# DNA-directed RNA polymerase III, putative (Tb927.1.540) in Trypanosoma brucei

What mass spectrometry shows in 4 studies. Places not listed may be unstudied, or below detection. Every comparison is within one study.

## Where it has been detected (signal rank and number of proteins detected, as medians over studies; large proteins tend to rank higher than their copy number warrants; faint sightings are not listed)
• bloodstream-form parasites (Trypanosoma brucei brucei with Mus musculus) | #2500 of 5300 (1 study)
• cultured cells | #2100 of 3800 (2 studies, 1900 to 2300)
• bloodstream form | #2600 of 3900 (1 study)